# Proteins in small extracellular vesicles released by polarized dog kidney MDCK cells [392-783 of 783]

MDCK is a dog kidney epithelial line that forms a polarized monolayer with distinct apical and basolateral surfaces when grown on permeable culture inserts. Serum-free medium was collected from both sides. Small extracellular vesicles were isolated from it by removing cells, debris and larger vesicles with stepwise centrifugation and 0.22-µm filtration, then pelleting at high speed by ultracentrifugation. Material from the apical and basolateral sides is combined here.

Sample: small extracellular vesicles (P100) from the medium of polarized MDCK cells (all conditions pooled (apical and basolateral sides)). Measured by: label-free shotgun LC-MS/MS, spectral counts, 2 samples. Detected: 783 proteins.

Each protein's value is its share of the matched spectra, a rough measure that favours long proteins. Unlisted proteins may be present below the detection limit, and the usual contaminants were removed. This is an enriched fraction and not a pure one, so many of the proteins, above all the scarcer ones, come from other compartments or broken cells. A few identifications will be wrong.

| gene | protein name | amount (%) | seen in |
| --- | --- | --- | --- |
| PCBP2 | Poly(rC) binding protein 2 | 0.063 | 2/2 |
| A0A8C0R9E9 | Annexin | 0.063 | 2/2 |
| RPL8 | Large ribosomal subunit protein uL2 | 0.063 | 2/2 |
| RAB7A | Ras-related protein Rab-7a | 0.063 | 2/2 |
| LSM6 | U6 snRNA-associated Sm-like protein LSm6 | 0.063 | 2/2 |
| ADM | Pro-adrenomedullin | 0.063 | 2/2 |
| LOC610407 | Activated RNA polymerase II transcriptional coactivator p15 | 0.063 | 2/2 |
| CLDN4 | Claudin-4 | 0.063 | 2/2 |
| A0A8C0QPF0 | Choline transporter-like protein | 0.063 | 2/2 |
| CLDN3 | Claudin-3 | 0.063 | 2/2 |
| ACTN4 | Actinin alpha 4 | 0.061 | 2/2 |
| SPTBN1 | Spectrin beta chain | 0.061 | 2/2 |
| LSM7 | U6 snRNA-associated Sm-like protein LSm7 | 0.06 | 2/2 |
| PPIA | Peptidyl-prolyl cis-trans isomerase A | 0.06 | 2/2 |
| LOC106559170 | Small ribosomal subunit protein uS2 | 0.058 | 2/2 |
| ICAM1 | Intercellular adhesion molecule 1 | 0.058 | 2/2 |
| SEPTIN9 | Septin 9 | 0.058 | 2/2 |
| CHMP5 | Charged multivesicular body protein 5 | 0.058 | 2/2 |
| GNG12 | Guanine nucleotide-binding protein subunit gamma | 0.058 | 2/2 |
| KRT19 | Keratin, type I cytoskeletal 19 | 0.058 | 2/2 |
| ZYX | Zyxin | 0.058 | 2/2 |
| PSMA4 | Proteasome subunit alpha type-4 | 0.058 | 2/2 |
| RAP2B | Ras-related protein Rap-2 | 0.058 | 2/2 |
| RPL15 | Large ribosomal subunit protein eL15 | 0.058 | 2/2 |
| WFDC2 | WAP four-disulfide core domain protein 2 | 0.058 | 2/2 |
| A0A8C0MCW9 | Pleckstrin homology-like domain family B member 1 | 0.058 | 1/2 |
| H1-2 | H1.2 linker histone, cluster member | 0.056 | 1/2 |
| LOC119863969 | D-3-phosphoglycerate dehydrogenase | 0.056 | 2/2 |
| A0A8C0T807 | Carbonyl reductase | 0.056 | 2/2 |
| HTRA1 | Serine protease HTRA1 | 0.056 | 2/2 |
| LGALS1 | Galectin | 0.056 | 2/2 |
| ARPC1B | Actin related protein 2/3 complex subunit 1B | 0.056 | 2/2 |
| ILK | Scaffold protein ILK | 0.056 | 2/2 |
| CHMP1A | Charged multivesicular body protein 1A | 0.054 | 2/2 |
| SNRPD2 | Small nuclear ribonucleoprotein Sm D2 | 0.054 | 2/2 |
| VTA1 | Vacuolar protein sorting-associated protein VTA1 homolog | 0.054 | 2/2 |
| CRIP2 | Cysteine-rich protein 2 | 0.054 | 2/2 |
| NCSTN | Nicastrin | 0.054 | 2/2 |
| ARRDC1 | Arrestin domain-containing protein 1 | 0.054 | 2/2 |
| LOC612644 | Cytochrome c oxidase subunit | 0.052 | 2/2 |
| RAB14 | Ras-related protein Rab-14 | 0.052 | 2/2 |
| PSMD13 | 26S proteasome non-ATPase regulatory subunit 13 | 0.052 | 2/2 |
| UGDH | UDP-glucose 6-dehydrogenase | 0.052 | 2/2 |
| NIBAN2 | Niban apoptosis regulator 2 | 0.052 | 2/2 |
| SNAP23 | Synaptosomal-associated protein | 0.052 | 2/2 |
| PGD | 6-phosphogluconate dehydrogenase, decarboxylating | 0.052 | 2/2 |
| MCTS1 | Malignant T-cell-amplified sequence | 0.052 | 2/2 |
| COL4A1 | Collagen type IV alpha 1 chain | 0.052 | 2/2 |
| EHD1 | EH domain-containing protein 1 | 0.052 | 2/2 |
| PICALM | Phosphatidylinositol-binding clathrin assembly protein | 0.052 | 2/2 |
| RTCB | RNA-splicing ligase RtcB homolog | 0.052 | 2/2 |
| ATP6V1A | V-type proton ATPase catalytic subunit A | 0.05 | 1/2 |
| RARS1 | Arginine--tRNA ligase, cytoplasmic | 0.05 | 1/2 |
| MYH14 | Myosin heavy chain 14 | 0.05 | 1/2 |
| STXBP2 | Syntaxin-binding protein 2 | 0.05 | 1/2 |
| PSMD11 | 26S proteasome non-ATPase regulatory subunit 11 | 0.05 | 1/2 |
| TMC5 | Transmembrane channel-like protein | 0.05 | 1/2 |
| PDIA3 | Protein disulfide-isomerase | 0.05 | 1/2 |
| PPP2R1A | Protein phosphatase 2 scaffold subunit Aalpha | 0.05 | 2/2 |
| RRAS | RAS related | 0.05 | 2/2 |
| bst2-1 | Bone marrow stromal antigen 2 | 0.05 | 2/2 |
| ATP1B1 | Sodium/potassium-transporting ATPase subunit beta-1 | 0.05 | 2/2 |
| CNDP2 | Cytosolic non-specific dipeptidase | 0.05 | 2/2 |
| RUVBL1 | RuvB-like helicase | 0.05 | 2/2 |
| SPINT1 | Kunitz-type protease inhibitor 1 | 0.05 | 2/2 |
| TNS1 | Tensin 1 | 0.05 | 1/2 |
| VPS37D | VPS37D subunit of ESCRT-I | 0.048 | 2/2 |
| A0A8C0NDP7 | Superoxide dismutase | 0.048 | 2/2 |
| TTLL12 | Tubulin tyrosine ligase like 12 | 0.048 | 2/2 |
| LIMA1 | LIM domain and actin binding 1 | 0.048 | 2/2 |
| SEPTIN7 | Septin | 0.048 | 2/2 |
| HSPA4 | Heat shock 70 kDa protein 4 | 0.048 | 2/2 |
| CCL17 | C-C motif chemokine 17 | 0.048 | 2/2 |
| HNRNPAB | Heterogeneous nuclear ribonucleoprotein A/B | 0.048 | 2/2 |
| STX7 | Syntaxin-7 | 0.048 | 2/2 |
| ATP1A2 | Sodium/potassium-transporting ATPase subunit alpha | 0.048 | 2/2 |
| EEF1B2 | Elongation factor 1-beta | 0.048 | 2/2 |
| ST3GAL4 | CMP-N-acetylneuraminate-beta-galactosamide-alpha-2,3-sialyltransferase 4 | 0.048 | 2/2 |
| VWA1 | von Willebrand factor A domain-containing protein 1 | 0.048 | 2/2 |
| ABI2 | Abl interactor 2 | 0.048 | 2/2 |
| KHSRP | Far upstream element-binding protein 2 | 0.048 | 2/2 |
| PRMT1 | type I protein arginine methyltransferase | 0.046 | 2/2 |
| PTTG1IP | PTTG1 interacting protein | 0.046 | 2/2 |
| EPS8L2 | Epidermal growth factor receptor kinase substrate 8-like protein 2 | 0.046 | 2/2 |
| DSP | Desmoplakin | 0.046 | 2/2 |
| CAPN5 | Calpain-5 | 0.046 | 2/2 |
| EIF4A3 | Eukaryotic initiation factor 4A-III | 0.046 | 2/2 |
| HSPH1 | Heat shock protein 105 kDa | 0.046 | 2/2 |
| PSMC1 | 26S proteasome regulatory subunit 4 | 0.046 | 2/2 |
| SNRNP70 | U1 small nuclear ribonucleoprotein 70 kDa | 0.046 | 2/2 |
| AP2A2 | AP-2 complex subunit alpha | 0.046 | 2/2 |
| GPI | Glucose-6-phosphate isomerase | 0.046 | 2/2 |
| ATP2B4 | Calcium-transporting ATPase | 0.046 | 2/2 |
| RNASE4 | Ribonuclease 4 | 0.046 | 2/2 |
| NCKAP1 | Nck-associated protein 1 | 0.046 | 2/2 |
| A0A8C0TUS5 | Plakophilin-2 | 0.046 | 2/2 |
| EHD3 | EH domain containing 3 | 0.046 | 2/2 |
| SLC16A3 | Solute carrier family 16 member 3 | 0.046 | 2/2 |
| MATR3 | Matrin-3 | 0.046 | 2/2 |
| ENTPD3 | apyrase | 0.044 | 1/2 |
| SSB | La ribonucleoprotein | 0.044 | 1/2 |
| SNRNP200 | U5 small nuclear ribonucleoprotein 200 kDa helicase | 0.044 | 1/2 |
| HspD1 | 60 kDa heat shock protein, mitochondrial | 0.044 | 1/2 |
| MYBBP1A | MYB binding protein 1a | 0.044 | 1/2 |
| GPRC5A | G protein-coupled receptor class C group 5 member A | 0.044 | 1/2 |
| LUC7L2 | Luc7-like protein | 0.044 | 1/2 |
| PIGR | Polymeric immunoglobulin receptor | 0.044 | 1/2 |
| CPD | Carboxypeptidase D | 0.044 | 1/2 |
| SLC35B2 | Adenosine 3'-phospho 5'-phosphosulfate transporter 1 | 0.044 | 1/2 |
| DPYSL3 | Dihydropyrimidinase like 3 | 0.044 | 1/2 |
| MUC5B | Mucin 5B, oligomeric mucus/gel-forming | 0.044 | 1/2 |
| COPB2 | Coatomer subunit beta' | 0.044 | 1/2 |
| MYO1E | Myosin IE | 0.044 | 1/2 |
| RHOB | Ras homolog family member B | 0.044 | 1/2 |
| RUVBL2 | RuvB-like helicase | 0.044 | 1/2 |
| CDH6 | Cadherin-6 | 0.044 | 2/2 |
| DNAJB1 | DnaJ heat shock protein family (Hsp40) member B1 | 0.044 | 2/2 |
| RPS13 | Small ribosomal subunit protein uS15 | 0.044 | 2/2 |
| COTL1 | Coactosin-like protein | 0.044 | 2/2 |
| SAFB | Scaffold attachment factor B | 0.044 | 2/2 |
| ITGB6 | Integrin beta | 0.044 | 2/2 |
| NQO1 | NAD(P)H dehydrogenase [quinone] 1 | 0.044 | 2/2 |
| LOC119865194 | Small ribosomal subunit protein uS10 | 0.042 | 2/2 |
| PACSIN3 | Protein kinase C and casein kinase substrate in neurons 3 | 0.042 | 2/2 |
| ABHD14B | Abhydrolase domain containing 14B | 0.042 | 2/2 |
| CYS1 | Cystin 1 | 0.042 | 2/2 |
| C9H17orf58 | Chromosome 9 C17orf58 homolog | 0.042 | 2/2 |
| Q9TU80 | Coxsackie-adenovirus-receptor homolog | 0.042 | 2/2 |
| LOC119881719 | Ubiquitin conjugating enzyme E2 V1 | 0.042 | 2/2 |
| FSTL3 | Follistatin-related protein 3 | 0.042 | 2/2 |
| NID1 | Nidogen-1 | 0.042 | 1/2 |
| CLINT1 | Clathrin interactor 1 | 0.042 | 1/2 |
| ST14 | ST14 transmembrane serine protease matriptase | 0.042 | 1/2 |
| FBLN7 | Fibulin-7 | 0.042 | 1/2 |
| PLAU | Urokinase-type plasminogen activator | 0.042 | 1/2 |
| LOC481722 | C4a anaphylatoxin | 0.042 | 1/2 |
| FERMT2 | FERM domain containing kindlin 2 | 0.042 | 1/2 |
| UTRN | Utrophin | 0.042 | 1/2 |
| POSTN | Periostin | 0.042 | 1/2 |
| COMP | Cartilage oligomeric matrix protein | 0.042 | 1/2 |
| AIMP1 | Aminoacyl tRNA synthetase complex interacting multifunctional protein 1 | 0.04 | 2/2 |
| A0A8I3PLT1 | Bifunctional purine biosynthesis protein ATIC | 0.04 | 2/2 |
| TMPO | Thymopoietin | 0.04 | 2/2 |
| IGF2R | Cation-independent mannose-6-phosphate receptor | 0.04 | 2/2 |
| A0A8C0RER1 | Tropomyosin 1 | 0.04 | 2/2 |
| LOC612587 | Eukaryotic translation initiation factor 2 subunit 2 | 0.04 | 2/2 |
| PRDX6 | Peroxiredoxin-6 | 0.04 | 2/2 |
| CD59 | MAC-inhibitory protein | 0.04 | 2/2 |
| SF3B2 | Splicing factor 3b subunit 2 | 0.04 | 2/2 |
| PABPC1 | Polyadenylate-binding protein | 0.04 | 2/2 |
| RPLP0 | 60S acidic ribosomal protein P0 | 0.04 | 2/2 |
| VPS28 | Vacuolar protein sorting-associated protein 28 homolog | 0.04 | 2/2 |
| PRSS22 | tryptase | 0.04 | 2/2 |
| DLG1 | Disks large homolog 1 | 0.04 | 2/2 |
| SRSF2 | Serine/arginine-rich splicing factor 2 | 0.04 | 2/2 |
| LOC482175 | Transmembrane protease serine | 0.04 | 2/2 |
| LOC100688177 | Protein DEK | 0.04 | 2/2 |
| TLL2 | Metalloendopeptidase | 0.04 | 2/2 |
| CANX | Calnexin | 0.038 | 1/2 |
| FAM3C | FAM3 metabolism regulating signaling molecule C | 0.038 | 1/2 |
| A0A8C0S1K7 | Isocitrate dehydrogenase | 0.038 | 1/2 |
| A0A8C0P3Q8 | Melanotransferrin | 0.038 | 1/2 |
| PTPRJ | Receptor-type tyrosine-protein phosphatase eta | 0.038 | 1/2 |
| EFTUD2 | 116 kDa U5 small nuclear ribonucleoprotein component | 0.038 | 1/2 |
| CIB1 | Calcium and integrin-binding protein 1 | 0.038 | 1/2 |
| LGALS9 | Galectin | 0.038 | 1/2 |
| DARS1 | Aspartate--tRNA ligase, cytoplasmic | 0.038 | 1/2 |
| GLUD1 | Glutamate dehydrogenase 1, mitochondrial | 0.038 | 1/2 |
| SERPINE2 | Serpin family E member 2 | 0.038 | 2/2 |
| TSPAN6 | Tetraspanin | 0.038 | 2/2 |
| DAZAP1 | DAZ-associated protein 1 | 0.038 | 2/2 |
| DDX1 | ATP-dependent RNA helicase | 0.038 | 2/2 |
| G3BP1 | Ras GTPase-activating protein-binding protein 1 | 0.038 | 2/2 |
| IFI30 | Gamma-interferon-inducible lysosomal thiol reductase | 0.038 | 2/2 |
| A0A8C0T3L1 | Calpain small subunit 1 | 0.038 | 2/2 |
| CHRNA10 | Nuclear pore complex protein Nup98-Nup96 | 0.038 | 2/2 |
| RBM14 | RNA-binding protein 14 | 0.038 | 2/2 |
| PRDX2 | Peroxiredoxin-2 | 0.038 | 2/2 |
| TJP2 | Tight junction protein 2 | 0.038 | 2/2 |
| ARCN1 | Coatomer subunit delta | 0.035 | 2/2 |
| PSMB2 | Proteasome subunit beta | 0.035 | 2/2 |
| A0A8C0RNE2 | Ran-specific GTPase-activating protein | 0.035 | 2/2 |
| NASP | Nuclear autoantigenic sperm protein | 0.035 | 2/2 |
| SRSF9 | Serine/arginine-rich splicing factor 9 | 0.035 | 2/2 |
| CNBP | CCHC-type zinc finger nucleic acid binding protein | 0.035 | 2/2 |
| ANXA7 | Annexin | 0.035 | 2/2 |
| SRC | Tyrosine-protein kinase | 0.035 | 2/2 |
| EIF3D | Eukaryotic translation initiation factor 3 subunit D | 0.035 | 2/2 |
| Rpl36a | Large ribosomal subunit protein eL42 | 0.035 | 2/2 |
| RIDA | 2-iminobutanoate/2-iminopropanoate deaminase | 0.035 | 2/2 |
| VASP | Vasodilator-stimulated phosphoprotein | 0.035 | 2/2 |
| AK1 | Adenylate kinase isoenzyme 1 | 0.035 | 2/2 |
| MT1 | Metallothionein-1 | 0.035 | 2/2 |
| A0A8C0NMS5 | 40S ribosomal protein S7 | 0.035 | 2/2 |
| ASAH1 | Acid ceramidase | 0.035 | 2/2 |
| FHL2 | Four and a half LIM domains 2 | 0.035 | 2/2 |
| LYPLA2 | palmitoyl-protein hydrolase | 0.035 | 2/2 |
| PHPT1 | 14 kDa phosphohistidine phosphatase | 0.033 | 2/2 |
| PLS3 | Plastin-3 | 0.033 | 2/2 |
| SERPINE1 | Plasminogen activator inhibitor 1 | 0.033 | 2/2 |
| CPNE3 | Copine-3 | 0.033 | 2/2 |
| LOC119878551 | Kunitz-type protease inhibitor 2 | 0.033 | 2/2 |
| UGP2 | UTP--glucose-1-phosphate uridylyltransferase | 0.033 | 2/2 |
| ACTR2 | Actin-related protein 2 | 0.033 | 2/2 |
| RPL22 | Large ribosomal subunit protein eL22 | 0.033 | 2/2 |
| CFB | Complement factor B | 0.033 | 2/2 |
| RALA | small monomeric GTPase | 0.033 | 2/2 |
| CSNK2B | Casein kinase II subunit beta | 0.033 | 2/2 |
| ATP6V1B2 | Vacuolar proton pump subunit B | 0.033 | 2/2 |
| EIF3E | Eukaryotic translation initiation factor 3 subunit E | 0.033 | 2/2 |
| LOC608314 | U1 small nuclear ribonucleoprotein A | 0.033 | 2/2 |
| RAB10 | Ras-related protein Rab-10 | 0.033 | 2/2 |
| ALDOC | Fructose-bisphosphate aldolase | 0.033 | 2/2 |
| SF3B1 | Splicing factor 3B subunit 1 | 0.033 | 2/2 |
| SNX2 | Sorting nexin-2 | 0.033 | 1/2 |
| A0A8C0RFP0 | Fibrinogen beta chain | 0.033 | 1/2 |
| FUS | RNA-binding protein FUS | 0.033 | 1/2 |
| CYP4A11 | Cytochrome P450 4A38 | 0.031 | 1/2 |
| LOC100687152 | 26S proteasome regulatory subunit 6A | 0.031 | 1/2 |
| CHMP2B | Charged multivesicular body protein 2B | 0.031 | 1/2 |
| RRBP1 | Ribosome-binding protein 1 | 0.031 | 1/2 |
| ABCB1 | ATP binding cassette subfamily B member 1 | 0.031 | 1/2 |
| COPS4 | COP9 signalosome complex subunit 4 | 0.031 | 1/2 |
| SLK | non-specific serine/threonine protein kinase | 0.031 | 1/2 |
| PRPF40A | Pre-mRNA-processing factor 40 homolog A | 0.031 | 1/2 |
| CAMK2D | calcium/calmodulin-dependent protein kinase | 0.031 | 1/2 |
| ACE2 | Angiotensin-converting enzyme | 0.031 | 1/2 |
| PHB1 | Prohibitin | 0.031 | 1/2 |
| SEMA7A | Semaphorin-7A | 0.031 | 1/2 |
| SEC22B | Vesicle-trafficking protein SEC22b | 0.031 | 1/2 |
| NOP56 | Nucleolar protein 56 | 0.031 | 1/2 |
| C1R | Complement C1r subcomponent | 0.031 | 1/2 |
| COPG1 | Coatomer subunit gamma | 0.031 | 1/2 |
| TPP2 | Tripeptidyl-peptidase 2 | 0.031 | 1/2 |
| H1-3 | H1.3 linker histone, cluster member | 0.031 | 1/2 |
| VAT1 | Synaptic vesicle membrane protein VAT-1 homolog | 0.031 | 1/2 |
| ARL8B | ADP-ribosylation factor-like protein 8B | 0.031 | 1/2 |
| TMED7 | Transmembrane emp24 domain-containing protein 7 | 0.031 | 1/2 |
| LOC607833 | Large ribosomal subunit protein eL31 | 0.031 | 1/2 |
| XPO7 | Exportin 7 | 0.031 | 1/2 |
| 4F2hc | 4F2 cell-surface antigen heavy chain | 0.031 | 2/2 |
| EGFL7 | Epidermal growth factor-like protein 7 | 0.031 | 2/2 |
| SRSF5 | Serine/arginine-rich splicing factor 5 | 0.031 | 2/2 |
| HNRNPF | Heteroous nuclear ribonucleoprotein F | 0.031 | 2/2 |
| DDX23 | Probable ATP-dependent RNA helicase DDX23 | 0.031 | 2/2 |
| UBE2M | NEDD8-conjugating enzyme UBC12 | 0.031 | 2/2 |
| Q8WMR1 | Plasminogen | 0.031 | 2/2 |
| FKBP3 | peptidylprolyl isomerase | 0.031 | 2/2 |
| HECTD1 | E3 ubiquitin-protein ligase | 0.029 | 2/2 |
| A0A8I3RZB1 | Aldo-keto reductase family 1 member A1 | 0.029 | 2/2 |
| AP2M1 | AP-2 complex subunit mu | 0.029 | 2/2 |
| TCEA1 | palmitoyl-protein hydrolase | 0.029 | 2/2 |
| HNRNPH3 | Heteroous nuclear ribonucleoprotein H3 | 0.029 | 2/2 |
| A0A8C0S4X7 | Ras homolog family member A | 0.029 | 2/2 |
| SEMA3C | Semaphorin-3C | 0.029 | 2/2 |
| TUBB6 | Tubulin beta 6 class V | 0.029 | 2/2 |
| RAB21 | Ras-related protein Rab-21 | 0.029 | 2/2 |
| EEF1D | Elongation factor 1-delta | 0.029 | 2/2 |
| HPRT1 | Hypoxanthine-guanine phosphoribosyltransferase | 0.029 | 2/2 |
| EIF4B | Eukaryotic translation initiation factor 4B | 0.029 | 2/2 |
| APEX1 | DNA-(apurinic or apyrimidinic site) endonuclease | 0.027 | 2/2 |
| XPO1 | Exportin-1 | 0.027 | 2/2 |
| TCOF1 | Treacle ribosome biosis factor 1 | 0.027 | 2/2 |
| PPP1R12A | Protein phosphatase 1 regulatory subunit | 0.027 | 2/2 |
| PSMC5 | Proteasome 26S subunit, ATPase 5 | 0.027 | 2/2 |
| A0A8C0M0I8 | Prefoldin subunit 1 | 0.027 | 2/2 |
| SHMT1 | Serine hydroxymethyltransferase | 0.027 | 2/2 |
| FLOT2 | Flotillin | 0.027 | 2/2 |
| OTUB1 | Ubiquitin thioesterase | 0.027 | 2/2 |
| CLDN2 | Claudin-2 | 0.027 | 2/2 |
| ZRANB2 | Zinc finger Ran-binding domain-containing protein 2 | 0.027 | 2/2 |
| A0A8C0RIE5 | Prostaglandin E synthase 3 | 0.027 | 2/2 |
| USP5 | Ubiquitin carboxyl-terminal hydrolase | 0.027 | 2/2 |
| LAMP1 | Lysosome-associated membrane glycoprotein 1 | 0.027 | 2/2 |
| EIF3H | Eukaryotic translation initiation factor 3 subunit H | 0.027 | 2/2 |
| A0A8C0TM47 | Drebrin-like protein | 0.027 | 2/2 |
| IGF2BP1 | Insulin-like growth factor 2 mRNA-binding protein 1 | 0.027 | 2/2 |
| ROCK2 | Rho-associated protein kinase 2 | 0.027 | 2/2 |
| CTBP2 | C-terminal-binding protein 2 | 0.027 | 2/2 |
| CCAR2 | Cell cycle and apoptosis regulator 2 | 0.027 | 2/2 |
| RPL10L | Ribosomal protein L10 like | 0.027 | 2/2 |
| PSMD14 | 26S proteasome non-ATPase regulatory subunit 14 | 0.025 | 1/2 |
| RPS25 | 40S ribosomal protein S25 | 0.025 | 1/2 |
| VGF | VGF nerve growth factor inducible | 0.025 | 1/2 |
| PCNA | DNA sliding clamp PCNA | 0.025 | 1/2 |
| GSN | Gelsolin | 0.025 | 1/2 |
| LOC100686524 | U1 small nuclear ribonucleoprotein A | 0.025 | 1/2 |
| TBCA | Tubulin-specific chaperone A | 0.025 | 1/2 |
| ENDOD1 | Endonuclease domain containing 1 | 0.025 | 1/2 |
| TM9SF1 | Transmembrane 9 superfamily member | 0.025 | 1/2 |
| ACSL4 | long-chain-fatty-acid--CoA ligase | 0.025 | 1/2 |
| M6PR | Cation-dependent mannose-6-phosphate receptor | 0.025 | 1/2 |
| SRP68 | Signal recognition particle subunit SRP68 | 0.025 | 1/2 |
| OXSR1 | Serine/threonine-protein kinase OSR1 | 0.025 | 1/2 |
| CPNE1 | Copine-1 | 0.025 | 1/2 |
| MAN2A1 | Alpha-mannosidase | 0.025 | 1/2 |
| A0A8C0LXZ9 | Epidermal growth factor receptor kinase substrate 8-like protein 1 | 0.025 | 1/2 |
| ADSL | Adenylosuccinate lyase | 0.025 | 1/2 |
| CAD | Multifunctional protein CAD | 0.025 | 1/2 |
| PSMD6 | 26S proteasome non-ATPase regulatory subunit 6 | 0.025 | 1/2 |
| CAPN7 | Calpain-7 | 0.025 | 1/2 |
| ESM1 | Endothelial cell-specific molecule 1 | 0.025 | 1/2 |
| RACGAP1 | Rac GTPase-activating protein 1 | 0.025 | 1/2 |
| AK2 | Adenylate kinase 2, mitochondrial | 0.025 | 1/2 |
| TOMM70 | Mitochondrial import receptor subunit TOM70 | 0.025 | 1/2 |
| PSMD1 | 26S proteasome non-ATPase regulatory subunit 1 | 0.025 | 1/2 |
| MAP4 | Microtubule-associated protein | 0.025 | 1/2 |
| VPS4A | vesicle-fusing ATPase | 0.025 | 1/2 |
| RPS5 | Small ribosomal subunit protein uS7 | 0.025 | 1/2 |
| TNFRSF6B | TNF receptor superfamily member 6b | 0.025 | 1/2 |
| DIP2B | Disco interacting B | 0.025 | 1/2 |
| F13A1 | Coagulation factor XIII A chain | 0.025 | 1/2 |
| PAFAH1B1 | Platelet-activating factor acetylhydrolase IB subunit alpha | 0.025 | 1/2 |
| SEMA4D | Semaphorin-4D | 0.025 | 1/2 |
| MAP4K4 | non-specific serine/threonine protein kinase | 0.025 | 1/2 |
| CTTN | Cortactin | 0.025 | 1/2 |
| CAPRIN1 | Cell cycle associated protein 1 | 0.025 | 1/2 |
| LIPG | Endothelial lipase | 0.025 | 1/2 |
| SYNCRIP | Synaptotagmin binding cytoplasmic RNA interacting protein | 0.025 | 1/2 |
| CTSH | Pro-cathepsin H | 0.025 | 1/2 |
| NONO | Non-POU domain-containing octamer-binding protein | 0.025 | 1/2 |
| LRRC59 | Leucine-rich repeat-containing protein 59 | 0.025 | 1/2 |
| ATXN2L | Ataxin 2 like | 0.025 | 1/2 |
| EIF1AX | Eukaryotic translation initiation factor 4C | 0.023 | 2/2 |
| CRIP1 | Cysteine-rich protein 1 | 0.023 | 2/2 |
| STX4 | Syntaxin-4 | 0.023 | 2/2 |
| TFG | Trafficking from ER to golgi regulator | 0.023 | 2/2 |
| ATP1B3 | Sodium/potassium-transporting ATPase subunit beta-3 | 0.023 | 2/2 |
| GDF11 | Growth/differentiation factor 11 | 0.023 | 2/2 |
| ETF1 | Eukaryotic peptide chain release factor subunit 1 | 0.023 | 2/2 |
| CHMP3 | Charged multivesicular body protein 3 | 0.023 | 2/2 |
| ZNF326 | DBIRD complex subunit ZNF326 | 0.023 | 2/2 |
| GRB2 | Growth factor receptor-bound protein 2 | 0.023 | 2/2 |
| VPS29 | Vacuolar protein sorting-associated protein 29 | 0.021 | 2/2 |
| LOC119868757 | RNA helicase | 0.021 | 2/2 |
| CMPK1 | UMP-CMP kinase | 0.021 | 2/2 |
| TJP1 | Tight junction protein 1 | 0.021 | 2/2 |
| COL17A1 | Collagen alpha-1(XVII) chain | 0.021 | 2/2 |
| A0A8I3NCM0 | Chromobox 3 | 0.021 | 2/2 |
| ANXA5 | Annexin | 0.021 | 2/2 |
| SBSPON | Somatomedin B and thrombospondin type 1 domain containing | 0.021 | 2/2 |
| BOLA2B | BolA-like protein 2 | 0.021 | 2/2 |
| TWF1 | Twinfilin-1 | 0.021 | 2/2 |
| AAMDC | Mth938 domain-containing protein | 0.021 | 2/2 |
| ABCE1 | ATP-binding cassette sub-family E member 1 | 0.021 | 2/2 |
| B3GNT2 | Hexosyltransferase | 0.021 | 2/2 |
| ARPC2 | Arp2/3 complex 34 kDa subunit | 0.021 | 2/2 |
| TBCB | Tubulin-folding cofactor B | 0.021 | 2/2 |
| RPN1 | Dolichyl-diphosphooligosaccharide--protein glycosyltransferase subunit 1 | 0.019 | 1/2 |
| GNA11 | Guanine nucleotide-binding protein subunit alpha-11 | 0.019 | 1/2 |
| A0A8C0RIC6 | Aspartyl aminopeptidase | 0.019 | 1/2 |
| SRP19 | Signal recognition particle 19 kDa protein | 0.019 | 1/2 |
| SLC25A3 | Solute carrier family 25 member 3 | 0.019 | 1/2 |
| HPN | Hepsin | 0.019 | 1/2 |
| KARS1 | Lysine--tRNA ligase | 0.019 | 1/2 |
| LOC606831 | Cell growth-regulating nucleolar protein | 0.019 | 1/2 |
| SF3B3 | Splicing factor 3B subunit 3 | 0.019 | 1/2 |
| VAPB | VAMP associated protein B and C | 0.019 | 1/2 |
| ATP6V1E1 | ATPase H+ transporting V1 subunit E1 | 0.019 | 1/2 |
| PARP1 | Poly [ADP-ribose] polymerase | 0.019 | 1/2 |
| BSPRY | B-box and SPRY domain containing | 0.019 | 1/2 |
| CBS | Cystathionine beta-synthase | 0.019 | 1/2 |
| REEP5 | Receptor expression-enhancing protein 5 | 0.019 | 1/2 |
| LOC119870425 | Histone-binding protein RBBP4-like N-terminal domain-containing protein | 0.019 | 1/2 |
| CHMP4A | Charged multivesicular body protein 4A | 0.019 | 1/2 |
| EIF2S3 | Eukaryotic translation initiation factor 2 subunit 3 | 0.019 | 1/2 |
| TPBG | Trophoblast glycoprotein | 0.019 | 1/2 |
| PROM2 | Prominin 2 | 0.019 | 1/2 |
| FLII | Protein flightless-1 homolog | 0.019 | 1/2 |
| PRPF6 | Pre-mRNA-processing factor 6 | 0.019 | 1/2 |
| PHB2 | Prohibitin | 0.019 | 1/2 |
| PPP2R2A | Serine/threonine-protein phosphatase 2A 55 kDa regulatory subunit B | 0.019 | 1/2 |
| BAIAP2L1 | BAR/IMD domain-containing adapter protein 2-like 1 | 0.019 | 1/2 |
| OSBPL3 | Oxysterol-binding protein | 0.019 | 1/2 |
| EXOSC6 | Exosome complex component MTR3 | 0.019 | 1/2 |
| PCSK1 | Neuroendocrine convertase 1 | 0.019 | 1/2 |
| ALDH4A1 | Aldehyde dehydrogenase 4 family member A1 | 0.019 | 1/2 |
| SMARCA5 | SNF2 related chromatin remodeling ATPase 5 | 0.019 | 1/2 |
| SRP72 | Signal recognition particle subunit SRP72 | 0.019 | 1/2 |
| PES1 | Pescadillo homolog | 0.019 | 1/2 |
| NPNT | Nephronectin | 0.019 | 1/2 |
| DSTN | Destrin, actin depolymerizing factor | 0.019 | 1/2 |
| PEPD | Xaa-Pro dipeptidase | 0.019 | 1/2 |
| ARGLU1 | Arginine and glutamate rich 1 | 0.019 | 1/2 |
| LAP3 | Cytosol aminopeptidase | 0.019 | 1/2 |
| PSMC6 | 26S proteasome regulatory subunit 10B | 0.019 | 1/2 |
| HSD17B12 | Very-long-chain 3-oxoacyl-CoA reductase | 0.019 | 1/2 |
| SWAP70 | Switch-associated protein 70 | 0.019 | 1/2 |
| PURB | Purine rich element binding protein B | 0.019 | 1/2 |
| VPS35 | Vacuolar protein sorting-associated protein 35 | 0.019 | 1/2 |
| CD109 | CD109 antigen | 0.019 | 1/2 |
| PPP1CC | Serine/threonine-protein phosphatase PP1-gamma catalytic subunit | 0.019 | 1/2 |